Proteins of domestic cat (Felis catus) whole blood

Whole blood from domestic cat was digested with trypsin and analysed by LC-MS/MS as a species reference for determining the animal origin of blood used as a coating material in artworks. Peptides unique to each species' blood proteins are what allow cat blood to be distinguished from that of other animals.

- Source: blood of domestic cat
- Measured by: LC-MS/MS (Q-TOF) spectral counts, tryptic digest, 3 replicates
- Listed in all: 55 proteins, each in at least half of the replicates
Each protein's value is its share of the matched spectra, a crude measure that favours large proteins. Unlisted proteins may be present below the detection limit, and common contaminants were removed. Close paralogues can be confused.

HBA (Hemoglobin subunit alpha): 240000 ppm; HBB (Hemoglobin subunit beta-A/B): 180000 ppm; ALB (Albumin): 140000 ppm; APOA1 (Apolipoprotein A-I): 64000 ppm; GLNA1 (Globin A1): 59000 ppm; A2M (Alpha-2-macroglobulin): 38000 ppm; HBA (Hemoglobin subunit alpha) from Canis lupus: 36000 ppm; SLC4A1 (Anion exchange protein): 35000 ppm; CA2 (Carbonic anhydrase): 20000 ppm; PRDX2 (Peroxiredoxin-2): 19000 ppm; HBB (Hemoglobin subunit beta) from Canis lupus: 13000 ppm; SPTB (Spectrin beta chain): 11000 ppm; A0ABI7Y160 (Ig-like domain-containing protein): 8200 ppm; BLVRB (NAD(P)-binding domain-containing protein): 6600 ppm; AHSG (Alpha-2-HS-glycoprotein): 6500 ppm; C3 (Complement C3): 5800 ppm; APOA2 (Apolipoprotein A-II) from Canis lupus: 5700 ppm; LGALS1 (Galectin): 5600 ppm; ANK1 (Ankyrin 1): 5600 ppm; SPTA1 (Spectrin alpha, erythrocytic 1): 5400 ppm; PZP (Pregnancy zone protein-like): 5300 ppm; HBQ1 (Hemoglobin subunit theta 1) from Canis lupus: 5100 ppm; ACTB (Actin, cytoplasmic 1) from Gallus gallus: 4900 ppm; A1BG (Ig-like domain-containing protein): 4800 ppm; GC (Vitamin D-binding protein): 4500 ppm.
A0ABI7Y1N6 (Ig-like domain-containing protein): 4500 ppm; FGG (Fibrinogen C-terminal domain-containing protein): 4400 ppm; A0ABI7Y275 (Ig-like domain-containing protein): 3300 ppm; APOA4 (Apolipoprotein A-IV): 3200 ppm; TF (Serotransferrin): 3200 ppm; HPX (Hemopexin) from Canis lupus: 3200 ppm; ITIH4 (Inter-alpha-trypsin inhibitor heavy chain 4): 3000 ppm; A0ABI7XQU7 (Ig-like domain-containing protein): 2600 ppm; A0A291NH70 (IgG lambda chain constant region): 2600 ppm; PLG (Plasminogen): 2400 ppm; O97640 (Fibrinogen A-alpha chain): 2400 ppm; CAT (Catalase): 2300 ppm; A0A291NGS0 (IgA constant region): 2300 ppm; A0ABI7X151 (Ig-like domain-containing protein): 1900 ppm; CLU (Clusterin): 1900 ppm; GSTP1 (glutathione transferase): 1500 ppm; A0A291NHG6 (IgG constant region): 1400 ppm; SOD1 (Superoxide dismutase copper/zinc binding domain-containing protein): 1300 ppm; ITIH2 (Inter-alpha-trypsin inhibitor heavy chain 2): 1200 ppm; GAPDH (Glyceraldehyde-3-phosphate dehydrogenase) from Gallus gallus: 950 ppm; ALB (Albumin) from Canis lupus: 930 ppm; PON1 (Paraoxonase): 870 ppm; EPB42 (Transglutaminase-like domain-containing protein): 740 ppm; APOC3 (Apolipoprotein C-III): 740 ppm; A0A291NH33 (IgG lambda chain constant region): 690 ppm.
PEBP1 (Phosphatidylethanolamine-binding protein 1): 560 ppm; IGHM (Ig-like domain-containing protein): 390 ppm; HSPA8 (Heat shock cognate 71 kDa protein) from Gallus gallus: 310 ppm; PRG3 (C-type lectin domain-containing protein): 310 ppm; AMBP (Protein AMBP): 310 ppm.

Haemoglobin alpha and beta chains and albumin dominate. The red-cell membrane is represented by the anion exchanger band 3 (SLC4A1), alpha and beta spectrin and ankyrin 1, alongside plasma proteins such as alpha-2-macroglobulin, complement C3, fibrinogen chains and immunoglobulin constant regions. Values are percentage shares of the sample's spectra, not absolute amounts, and the three replicates are repeated analyses of one reference blood sample.